Francisella tularensis FTN_1268 – Uncharacterized protein

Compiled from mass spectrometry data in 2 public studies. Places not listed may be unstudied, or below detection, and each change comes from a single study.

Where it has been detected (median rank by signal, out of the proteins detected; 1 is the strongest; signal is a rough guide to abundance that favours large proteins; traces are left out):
- cultured cells; rank 450 of 1300 (1 study)

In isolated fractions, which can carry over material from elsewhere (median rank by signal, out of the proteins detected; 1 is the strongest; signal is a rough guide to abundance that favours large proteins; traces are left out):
- cultured cells, membranes; rank 260 of 1100 (1 study)

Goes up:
- membrane-enriched fraction of Francisella tularensis subsp. novicida U112 cultures; lpxD1 null mutant vs wild type, both at 18 °C: 1.7-fold (n=3)
- membrane-enriched fraction of Francisella tularensis subsp. novicida U112 cultures; lpxD1 null mutant vs wild type, both at 25 °C: 1.6-fold (n=3)